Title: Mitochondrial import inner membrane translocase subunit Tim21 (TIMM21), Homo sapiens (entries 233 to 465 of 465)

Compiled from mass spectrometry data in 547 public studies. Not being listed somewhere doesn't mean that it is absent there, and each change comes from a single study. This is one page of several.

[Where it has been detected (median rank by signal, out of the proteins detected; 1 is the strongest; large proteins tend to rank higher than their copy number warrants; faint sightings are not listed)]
  THP-1 cells: rank 3600 of 6200 (5 studies, 2900 to 4200)
  OCI-AML5 cells: rank 3500 of 5900 (1 study)
  temporal cortex: rank 3200 of 4800 (2 studies, 2800 to 3500)
  A549-hACE2 cells (Homo sapiens with Severe acute respiratory syndrome coronavirus 2): rank 3800 of 6700 (1 study)
  RS4;11 cells: rank 3500 of 5800 (1 study)
  colorectal tumor: rank 4600 of 10000 (1 study)
  CD8+ CAR-T cells: rank 3700 of 6400 (1 study)
  NCI-H292 cells: rank 3600 of 6000 (1 study)
  MFM223 and MDA-MB-231 cells: rank 3800 of 6900 (1 study)
  glioblastoma cells: rank 3900 of 7200 (3 studies, 3500 to 5700)
  A431 cells: rank 4100 of 8000 (2 studies, 3600 to 4600)
  A549-hACE2 cells: rank 3800 of 6700 (1 study)
  UM-UC-3 cells: rank 3300 of 5200 (1 study)
  MM6 cells: rank 3600 of 5900 (1 study)
  1321N1 cells: rank 4900 of 11000 (1 study)
  brain microvascular endothelial cells: rank 3700 of 6300 (2 studies, 3200 to 4300)
  MM.1S cells: rank 3800 of 6400 (4 studies, 3100 to 5000)
  cortical organoids: rank 3700 of 6100 (1 study)
  H441 cells: rank 4200 of 7700 (2 studies, 3400 to 4900)
  TEX cells: rank 3900 of 6800 (1 study)
  iPSC-derived astrocytes (Homo sapiens with JC polyomavirus): rank 4100 of 7600 (1 study)
  bile duct: rank 3200 of 4600 (1 study)
  placenta barrier model: rank 4000 of 7000 (1 study)
  iPSC-derived midbrain dopaminergic neurons: rank 3900 of 6800 (2 studies, 3500 to 4400)
  midbrain organoids: rank 3800 of 6300 (1 study)
  cerebral cortex: rank 3600 of 5600 (3 studies, 2500 to 3700)
  MDA-MB-468 cells: rank 4500 of 8800 (2 studies, 3800 to 5200)
  iPSC-derived neural cells: rank 4400 of 8300 (1 study)
  mammary xenograft tumor (Homo sapiens with Mus musculus): rank 4300 of 8100 (1 study)
  OV81.2 cells: rank 4100 of 7200 (1 study)
  intestinal organoid monolayers (Homo sapiens with microbial community): rank 3900 of 6300 (1 study)
  OCI-AML3 cells: rank 3800 of 6000 (1 study)
  white matter: rank 4000 of 6900 (1 study)
  AMO-1 cells: rank 3500 of 5300 (1 study)
  PSN1 cells: rank 4600 of 8900 (1 study)
  LS1034 cells: rank 4300 of 7900 (1 study)
  hESC-derived organoids: rank 4200 of 7200 (1 study)
  monocyte-derived macrophages: rank 3800 of 5800 (3 studies, 3600 to 3900)
  VCaP cells: rank 3900 of 6300 (2 studies, 3200 to 4600)
  SaOS-2 cells: rank 4200 of 7000 (1 study)
  colorectal cancer organoids: rank 3900 of 6200 (1 study)
  DAOY cells: rank 4200 of 7000 (1 study)
  KCNR cells: rank 4700 of 8700 (1 study)
  HFFF2 cells (Homo sapiens with Human betaherpesvirus 5): rank 4200 of 6800 (1 study)
  HFFF-TERT fibroblasts (Homo sapiens with Vaccinia virus): rank 4300 of 7200 (1 study)
  metastatic pancreatic ductal adenocarcinoma tumor: rank 4200 of 7000 (1 study)
  renal proximal tubular epithelial cells (Homo sapiens with BK polyomavirus): rank 4000 of 6400 (1 study)
  PL-21 cells: rank 3800 of 5700 (1 study)
  HFFF-TERT fibroblasts: rank 4300 of 7000 (1 study)
  GAMG cells: rank 4300 of 7000 (2 studies, 3900 to 4600)
  jejunal enteroids: rank 4200 of 6700 (1 study)
  astrocytes (Homo sapiens with Human immunodeficiency virus 1 with Severe acute respiratory syndrome coronavirus 2): rank 3800 of 5600 (1 study)
  luminal progenitor cells: rank 3900 of 5800 (1 study)
  NALM-6 cells: rank 4600 of 8100 (1 study)
  transplanted colon organoids: rank 4200 of 6700 (1 study)
  renal proximal tubular epithelial cells: rank 4100 of 6400 (1 study)
  NB4 cells: rank 4000 of 6000 (1 study)
  JJN-3 cells: rank 4700 of 8400 (1 study)
  JeKo-1 cells: rank 3800 of 5500 (1 study)
  A549-ACE2 cells (Homo sapiens with Severe acute respiratory syndrome-related coronavirus): rank 3900 of 5700 (1 study)
  dermal microvascular endothelial cells: rank 4200 of 6700 (2 studies, 4000 to 4500)
  Ewing sarcoma xenograft tumors (Homo sapiens with Mus musculus): rank 3900 of 5600 (1 study)
  MV4-11 cells: rank 4400 of 7000 (4 studies, 3600 to 4600)
  SET-2 cells: rank 4000 of 5900 (1 study)
  AML cells: rank 4200 of 6300 (2 studies, 3800 to 4500)
  ML-2 cells: rank 4000 of 5800 (1 study)
  MEL202 R625G-DEG cells: rank 4700 of 7900 (1 study)
  cholangiocytes: rank 4600 of 7500 (1 study)
  KYSE-270 cells: rank 4800 of 8300 (1 study)
  OECM-1 cells: rank 4300 of 6700 (1 study)
  induced hepatocytes: rank 4100 of 5900 (1 study)
  Kasumi-1 cells: rank 4100 of 5900 (1 study)
  HPAC cells: rank 4200 of 6100 (1 study)
  lentoid bodies: rank 5000 of 8700 (1 study)
  SK-MEL-28 cells: rank 5600 of 11000 (1 study)
  mesenchymal stem cells: rank 4300 of 6300 (1 study)
  endothelial colony forming cells: rank 5000 of 8300 (1 study)
  pancreatic islets: rank 4500 of 6900 (1 study)
  Mast97 cells: rank 5100 of 8700 (1 study)
  skin organoid epidermis: rank 4600 of 7100 (1 study)
  enteroids: rank 4400 of 6300 (1 study)
  U-87 MG cells: rank 4700 of 7400 (3 studies, 1300 to 4700)
  skin fibroblasts: rank 4700 of 7300 (2 studies, 3500 to 6000)
  breast: rank 4700 of 7300 (1 study)
  cancer cell lines: rank 4500 of 6600 (1 study)
  cardiac endothelial cells: rank 5100 of 8400 (1 study)
  lung: rank 5600 of 9800 (2 studies, 4100 to 7100)
  HFFF-TERT fibroblasts (Homo sapiens with human cytomegalovirus): rank 4800 of 7300 (1 study)
  liver sinusoidal endothelial cells: rank 4700 of 6800 (1 study)
  MelJuSo cells: rank 4600 of 6700 (1 study)
  brain endothelial cells: rank 5200 of 8500 (1 study)
  hippocampal graft (Homo sapiens with Mus musculus): rank 4900 of 7600 (1 study)
  head and neck squamous cell carcinoma tumor: rank 5400 of 9200 (1 study)
  HT-29 cells: rank 5000 of 7500 (5 studies, 2500 to 6200)
  aortic endothelial cells: rank 5400 of 8600 (1 study)
  HUVEC: rank 5300 of 8500 (3 studies, 3000 to 5900)
  T-ALL cells: rank 5000 of 7500 (1 study)
  MAST109 cells: rank 5400 of 8700 (1 study)
  THP-1 macrophages (Homo sapiens with Vaccinia virus): rank 4900 of 7200 (1 study)
  lung endothelial cells: rank 5400 of 8500 (1 study)
  NCI-H660 cells: rank 5700 of 9500 (1 study)
  blood outgrowth endothelial cells: rank 5400 of 8300 (1 study)
  MCF7 and T47D cells: rank 5200 of 7400 (1 study)
  iPSC-derived neuronal cells: rank 5300 of 7600 (1 study)
  liver endothelial cells: rank 5600 of 8400 (1 study)
  kidney endothelial cells: rank 5600 of 8500 (1 study)
  ovarian tumor: rank 5800 of 8900 (1 study)
  COR-L24 cells: rank 5900 of 8500 (1 study)

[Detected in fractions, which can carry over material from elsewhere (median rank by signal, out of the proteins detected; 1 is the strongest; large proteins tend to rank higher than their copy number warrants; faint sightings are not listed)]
  K562 cells, mitochondria: rank 430 of 3100 (1 study)
  HCT116 cells, mitochondria: rank 520 of 2700 (1 study)
  MOLM-13 cells, mitochondria: rank 510 of 2100 (1 study)
  K562 cells, mitochondria insoluble fraction: rank 620 of 2700 (1 study)
  HAP1 cells, mitochondria: rank 670 of 2700 (1 study)
  induced pluripotent stem cells, mitochondria-enriched membranes: rank 820 of 3300 (1 study)
  HEK293T cells, mitochondria: rank 760 of 2700 (1 study)
  U2OS cells, chromatin: rank 840 of 3100 (1 study)
  HEK293 cells, mitochondria: rank 1300 of 6900 (3 studies, 730 to 1500)
  U2OS cells, mitochondria-enriched membranes: rank 980 of 3900 (1 study)

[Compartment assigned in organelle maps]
  mitochondrion: U2OS cells, NCI-H1568 cells, NCI-H1975 cells, NCI-H2009 cells, NCI-H727 cells, Flp-In 293 cells, MRC-5 cells, fibroblasts, HFFF2 cells, liver, HEK293 cells, SGBS adipocytes, THP-1 cells, iNeurons, iPSC-CMs, A549 cells

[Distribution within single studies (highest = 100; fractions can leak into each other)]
  HCC1569 cells 100, SK-BR-3 cells 99, BT-549 cells 73, LCC2 cells 52, down to HCC1937 cells 32
  HCC1143 cells 100, SUM149PT cells 81, CAL-51 cells 81, T47D cells 76, down to BT-20 cells 45
  RKO cells 100, induced pluripotent stem cells 62, HT-29 cells 47
  HL-60 cells 100, PLB-985 cells 47, ME-1 cells 46, U-937 cells 46, down to EOL-1 cells 14
  G-361 cells 100, SK-MEL-1 cells 96, SH-4 cells 96, RPMI-7951 cells 67, down to A375 cells 37
  TT cells 100, KYSE-270 cells 52, COR-L24 cells 34, SU.86.86 cells 16
  HLF cells 100, HepG2 cells 89, HuH-6 cells 85, HLE cells 77, down to SNU-387 cells 24
  BLM cells 100, K562 cells 64, LPS141 cells 63, NCI-H1975 cells 54, down to MCF7 cells 34
  MIA PaCa-2 cells 100, PANC-1 cells 24, Panc 10.05 cells 23, HPAC cells 22, down to AsPC-1 cells 3
  LNCaP cells 100, U2OS cells 64, RKO cells 57, A549 cells 36, down to Jurkat cells 12
  HLF cells 100, HepG2 cells 89, Huh-6 cells 85, PH5CH-LTm cells 79, down to SNU-387 cells 24
  NOMO-1 cells 100, K562 cells 85, MOLM-16 cells 29
  fractions of MDA-MB-231 cells: motile vesicles 100, blebbisomes 59, large extracellular vesicles 22

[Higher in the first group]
  human 22Rv1 prostate cancer cells vs human RWPE-1 benign prostate epithelial cells; 22Rv1 prostate cancer cells vs benign RWPE-1 cells, both in MEM: 2.1x (n=3)
  primary B cells isolated from human peripheral blood and cultured; EBV infection (4 days) vs uninfected: 2x (n=3)
  primary B cells isolated from human peripheral blood and cultured; EBV infection (7 days) vs uninfected: 2x (n=3)
  primary B cells isolated from human peripheral blood and cultured; EBV infection (14 days) vs uninfected: 2x (n=3)
  primary B cells isolated from human peripheral blood and cultured; EBV infection (28 days) vs uninfected: 2.1x (n=3)
  human bone marrow-derived mesenchymal stromal cells expanded in culture; adipogenic differentiation (14 days) vs undifferentiated: 4.1x (n=5)
  human neocortex-derived neuroepithelial stem cell cultures; 60 days of differentiation vs undifferentiated stem cells: 1.7x (n=3)
  human neocortex-derived neuroepithelial stem cell cultures; 120 days of differentiation vs undifferentiated stem cells: 1.7x (n=2)
  adipocytes differentiated in culture from stromal vascular fraction cells of human subcutaneous adipose tissue; rosiglitazone vs solvent control: 2.3x (n=7)
  patient-derived GNS166 glioma stem cells cultured as adherent neural stem cell cultures; 5 µM FRB44 vs untreated: 2.6x (n=4)
  human HCT116 colorectal cancer cells; BRG1 knockout after 8 months vs early time point: 1.9x (n=2)
  human HEK293 cells; MFN2-FLAG re-expression vs MFN2 knockout: 1.7x (n=5)
  human HEK293 wild-type cells; hypoxia (1% O2, 1 week) vs normoxia (21% O2): 2.2x (n=3)
  human HFF-1 foreskin fibroblasts; HCMV infection (72 h) vs mock, in ZAP knockout cells: 1.7x (n=4)
  human HMC3 microglial cells; Torin2 (24 h) vs DMSO: 2.1x (n=3)
  H9 human embryonic stem cells differentiating into induced neurons by NGN2 induction; day 1 vs day 0 of neuronal differentiation: 1.6x (n=2)
  H9 human embryonic stem cells differentiating into induced neurons by NGN2 induction; day 4 vs day 0 of neuronal differentiation: 1.3x (n=2)
  day-12 induced neurons derived from human H9 embryonic stem cells; ATG12 knockout vs wild type: 1.3x (n=3)
  day-12 induced neurons derived from human H9 embryonic stem cells; Torin vs untreated, in quintuple ER-phagy receptor knockout: 1.4x (n=3)
  human iPSC-derived cardiomyocytes; day 60 vs day 5 of maturation, wild type: 2.9x (n=3)
  human iPSC-derived cardiomyocytes; day 60 vs day 5 of maturation, cTnC D65A mutant: 4.8x (n=3)
  human Ff-I01 iPSCs differentiated into hepatocyte-like cells in 2D culture; day 7 of differentiation vs day 0 iPSCs: 1.3x (n=3)
  human Ff-I01 iPSCs differentiated into hepatocyte-like cells in 2D culture; day 17 of differentiation vs day 0 iPSCs: 2.2x (n=2)
  human Ff-I01 iPSCs differentiated into hepatocyte-like cells in 2D culture; day 21 of differentiation vs day 0 iPSCs: 1.5x (n=3)
  human K562 chronic myeloid leukemia cells and their imatinib-resistant derivative ImR; imatinib-resistant ImR vs parental K562, both drug-free: 1.4x (n=4)
  fresh-frozen tumour tissue from patients with liver or bile duct cancers; hepatocellular carcinoma vs intrahepatic cholangiocarcinoma on normal liver: 2.6x (n=6)
  human LNCaP prostate cancer cells vs human RWPE-1 benign prostate epithelial cells; LNCaP prostate cancer cells vs benign RWPE-1 cells, both in MEM: 2.6x (n=3)
  primary human myotubes differentiated in culture from skeletal muscle myoblasts in serum-free medium; IGF1 supplementation vs none, day 5 of differentiation: 1.5x (n=4)
  primary human myotubes differentiated in culture from skeletal muscle myoblasts in serum-free medium; IGF1 supplementation vs none, day 7 of differentiation: 1.9x (n=4)
  primary human myotubes differentiated in culture from skeletal muscle myoblasts in serum-free medium; IGF1 supplementation vs none, day 9 of differentiation: 1.8x (n=4)
  primary human myotubes differentiated in culture from skeletal muscle myoblasts in serum-free medium; day 10 vs day 1 of differentiation, with IGF1: 2.1x (n=4)
  human SH-SY5Y neuroblastoma cells; differentiation for 10 days vs undifferentiated, wild type: 1.7x (n=3)
  human SK-N-BE2 neuroblastoma cells expressing Cas9; MPP8 knockout vs non-targeting control: quantified only in MPP8 knockout (n=3)
  in vitro stimulated primary human T cells; chronic vs acute stimulation at day 8: 2.4x (n=3)
  PMA-differentiated human THP-1 macrophages; MVA infection (12 h) vs mock-infected (12 h): 1.4x (n=2)
  PMA-differentiated human THP-1 macrophages; MVA infection with cytosine arabinoside (12 h) vs mock-infected (12 h): 1.4x (n=2)
  PMA-differentiated human THP-1 macrophages vs human THP-1 cells; PMA-differentiated M0 macrophages vs undifferentiated THP-1 monocytes: 2.3x (n=3)
  human UM-Chor1 chordoma cells expressing Cas9; TBXT-inhibiting DARPin D4 vs control DARPin E3_5, both with non-targeting sgRNA: 1.7x (n=3)

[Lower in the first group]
  differentiated polarized monolayers of human ARPE-19 cells; LPS (24 h) vs untreated: 1.3x (n=3)
  human HCC827 lung adenocarcinoma cells; gefitinib-resistant HCC827/GR vs parental HCC827: 1.6x (n=3)
  human HEK293 cells; MFN2 knockout vs wild type: 1.9x (n=5)
  human HEK293 cells; COX6B1 knockout vs wild type: 1.7x (n=3)
  human HT-29 colorectal adenocarcinoma cells; 25 µM mitragynine (24 h) vs DMSO vehicle: 1.6x (n=5)
  H9 human embryonic stem cells differentiating into induced neurons by NGN2 induction; day 10 vs day 0 of neuronal differentiation: 1.4x (n=2)
  human induced pluripotent stem cells differentiated into keratinocytes in culture; passage 0 vs day 17 of differentiation: 2.1x (n=5)
  human K029A melanoma cells; chronic BRAF-inhibitor resistant vs parental, both DMSO-treated: 1.5x (n=3)
  human MCF7 breast cancer cells; long-term estrogen-deprived (LTED) vs parental, both serum-starved and unstimulated: 1.5x (n=3)
  human MCF7 breast cancer cells; long-term estrogen-deprived (LTED) cells in their own estrogen-free medium vs parental cells in normal medium: 1.7x (n=3)
  human MDA-MB-231 breast cancer cells vs human MCF-10A breast epithelial cells; MDA-MB-231 triple-negative breast cancer cells vs non-tumorigenic MCF-10A cells: 11x (n=9)
  human MHH-ES-1 Ewing sarcoma cells with doxycycline-inducible EWSR1-FLI1 shRNA; doxycycline-induced EWSR1-FLI1 knockdown vs untreated: 1.5x (n=3)
  human RPE1 cells arrested in G1 with palbociclib; palbociclib alone (enlarged) vs palbociclib plus Torin1 for 6 days: 1.6x (n=3)
  3D aggregates of human embryonic stem cell-derived cardiomyocytes (H9 line), 60 days old; sham-irradiated cultures at 7 days vs 1 day: 2.1x (n=5)
  human SW620 colorectal adenocarcinoma cells vs human SW480 colorectal adenocarcinoma cells; SW620 vs SW480 cells: 1.3x (n=3)

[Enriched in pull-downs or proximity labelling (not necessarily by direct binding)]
  anti-HA pull-downs from human A375 melanoma cells; HA-EDEM2 pull-down vs empty vector pull-down: 18x (n=3)
  anti-FLAG pull-downs from human BT-12 atypical teratoid rhabdoid tumor cells; 3xFLAG-AMBRA1 pull-down vs 3xFLAG alone, both with pevonedistat: 2x (n=5)
  anti-FLAG pull-downs from human BT-16 atypical teratoid rhabdoid tumor cells; 3xFLAG-AMBRA1 pull-down vs 3xFLAG alone: 2.4x (n=5)
  anti-FLAG pull-downs from human BT-16 atypical teratoid rhabdoid tumor cells; 3xFLAG-AMBRA1 pull-down vs 3xFLAG alone, both with pevonedistat: 2.1x (n=5)
  anti-FLAG pull-downs from human CHLA-266 atypical teratoid rhabdoid tumor cells; 3xFLAG-AMBRA1 pull-down vs 3xFLAG alone, both with pevonedistat: 2.2x (n=5)
  anti-FLAG pull-downs from human cells expressing FLAG-tagged constructs; RP11-433J24.5 microprotein pull-down vs FLAG control: quantified only in RP11-433J24.5 bait (n=3)
  anti-GFP pull-downs from human ERCC1-deficient cells expressing GFP constructs; GFP-ERCC1 R156W pull-down vs GFP alone, untreated: 6.1x (n=4)
  anti-GFP pull-downs from human ERCC1-deficient cells expressing GFP constructs; GFP-ERCC1 R156W pull-down vs GFP alone, after UV: 11x (n=4)
  anti-FLAG pull-downs from human cultured cells; COX4-Flag pull-down vs COA7 knockout control: quantified only in COX4-Flag bait (n=3)
  anti-FLAG pull-downs from human cultured cells; TMEM126A-Flag pull-down vs wild-type control, digitonin: 3.2x (n=3)
  streptavidin pull-downs of mitochondrial fractions from human cultured cells expressing TurboID (BF) fusions; NDUFA9 pull-down vs mitochondrial-targeted control, empty vector, DMSO: 5.6x (n=3)
  streptavidin pull-downs of mitochondrial fractions from human cultured cells expressing TurboID (BF) fusions; ATP5A pull-down vs mitochondrial-targeted control, empty vector, DMSO: 3.2x (n=3)
  streptavidin pull-downs of BioID-labelled proteins from human Flp-In T-REx 293 cells; RPAP3 BioID vs EGFP BioID, with FBS: quantified only in RPAP3 FBS (n=3)
  tagged-bait pull-downs from human Flp-In T-REx 293 cells; ADAR1 p110 EAA mutant bait vs GFP control bait, no interferon: 2.8x (n=3)
  anti-FLAG pull-downs from human HaCaT keratinocytes expressing FLAG-tagged dengue virus envelope protein; wild-type envelope pull-down vs control pull-down: 3.3x (n=3)
  Sec61b pull-downs from human HEK293 cells; wild-type Sec61b pull-down vs control pull-down: quantified only in Sec61b WT (n=2)
  Sec61b pull-downs from human HEK293 cells; wild-type Sec61b pull-down with ER stress-inducing drug vs control pull-down: quantified only in Sec61b WT + drug (n=2)
  anti-AGT immunoprecipitates from human HEK293 cells; AGT-Mi-expressing cells vs untransfected cells, anti-AGT pull-down: 2.3x (n=3)
  anti-FLAG pull-downs from human Flp-In T-REx HEK293 cells inducibly expressing V5-FLAG-tagged GCase or empty vector; wild-type GCase pull-down vs empty vector control: 5.9x (n=2)
  anti-FLAG pull-downs from human Flp-In T-REx HEK293 cells inducibly expressing V5-FLAG-tagged GCase or empty vector; E326K GCase pull-down vs empty vector control: 5.2x (n=2)
  anti-FLAG pull-downs from human Flp-In T-REx HEK293 cells inducibly expressing V5-FLAG-tagged GCase or empty vector; L444P GCase pull-down vs empty vector control: 5.2x (n=2)
  anti-FLAG pull-downs from human HEK293 cells; FLAG-SFXN4 pull-down vs control pull-down: 2.2x (n=3)
  anti-FLAG pull-downs from human HEK293 cells; COX4-FLAG pull-down vs untagged control: 2.7x (n=3)
  anti-FLAG pull-downs from human Flp-In T-REx HEK-293 cells expressing BirA-FLAG-GATAD1; wild-type GATAD1 pull-down vs non-induced control: 8x (n=3)
  anti-FLAG pull-downs from human Flp-In T-REx HEK-293 cells expressing BirA-FLAG-GATAD1; GATAD1 S102P pull-down vs non-induced control: 3.2x (n=3)
  anti-FLAG pull-downs from human Flp-In T-REx HEK-293 cells expressing BirA-FLAG-GATAD1; GATAD1 S102D pull-down vs non-induced control: 2x (n=3)
  anti-FLAG pull-downs from human Flp-In T-REx HEK-293 cells expressing BirA-FLAG-GATAD1; GATAD1 S102A pull-down vs non-induced control: 4.7x (n=3)
  Strep-Tactin pull-downs from human HEK293 Jump-In cells expressing Strep-HA tagged bait; SLC6A8 wild-type pull-down vs GFP alone: 11x (n=2)
  anti-FLAG pull-downs of mitochondria from human HEK293 Flp-In T-REx cells; FLAG-TOM20 pull-down vs control pull-down: 6.9x (n=4)
  anti-HA pull-downs from human HEK293 cells; CPOX-HA pull-down vs mock: quantified only in CPOX-HA (n=4)
  anti-FLAG pull-downs from mitochondria of human HEK293T cells; TOMM22-FLAG pull-down vs empty vector pull-down: 14x (n=4)
  anti-FLAG pull-downs from mitochondria of human HEK293T cells; TOMM22-FLAG pull-down vs empty vector pull-down, both after tBu-PhoX crosslinking: quantified only in TOMM22-FLAG crosslinked (n=5)
  anti-His pull-downs from human HEK293T Flp-In T-REx cells after DSP cross-linking and digitonin lysis; AFG3L2-His pull-down vs cells without His-tagged bait: 8x (n=4)
  anti-His pull-downs from human HEK293T Flp-In T-REx cells after DSP cross-linking and digitonin lysis; AFG3L2 E408Q-His pull-down vs cells without His-tagged bait: 5.2x (n=4)
  anti-FLAG pull-downs from human Huh7 cells; ATG7(2) pull-down vs uninduced control pull-down: quantified only in ATG7(2) bait (n=3)
  RIME pull-downs from human LNCaP prostate cancer cells; ARNTL pull-down vs IgG, cells in FBS: 2x (n=4)
  anti-HSP27 immunoprecipitations from human LNCaP prostate cancer cells; HSP27 immunoprecipitation vs beads-only control: quantified only in HSP27 IP (n=3)
  primary high-grade serous ovarian cancer cells derived from patient ascites and cultured ex vivo; 3D spheres enriched for cancer stem cells vs adherent 2D culture: 1.9x (n=10)
  anti-GFP pull-downs from human U2OS cells; GFP-VPS4a pull-down vs GFP control pull-down: quantified only in VPS4a bait (n=3)

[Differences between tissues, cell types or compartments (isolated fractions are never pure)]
  Homo sapiens; primary adipocytes vs stromal vascular fraction: 1.5x higher (n=7)
  extracellular vesicles isolated by density gradient from postmortem brain tissue of individuals with Alzheimer's disease; density fraction 7 (mitochondria-enriched EVs) vs fraction 4 (endo-lysosomal-enriched EVs): quantified only in Fraction 7 (n=8)
  Homo sapiens CD4+ T cells; membrane/organelle fraction vs cytosol, resting cells: 2.6x higher (n=3)
  Homo sapiens foreskin fibroblasts; nuclear vs cytoplasmic fraction, mock-infected: 1.7x higher (n=3)
  Homo sapiens; HT-29 cells vs iPSCs: 1.3x lower (n=3)
  Homo sapiens; hSYN1::dTomato+ neurons vs SOX2::EGFP+ progenitors at day 90: 1.4x higher (n=3)
  Homo sapiens; RKO cells vs iPSCs: 1.6x higher (n=3)

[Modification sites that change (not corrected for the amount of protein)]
  S151 phosphorylation (Q9BVV7): human pancreatic ductal adenocarcinoma cells; copanlisib (24 h) vs vehicle control (24 h): 1.9x higher (n=3)
  S151 phosphorylation (Q9BVV7): human pancreatic ductal adenocarcinoma cells; copanlisib plus subasumstat (24 h) vs vehicle control (24 h): 2x higher (n=3)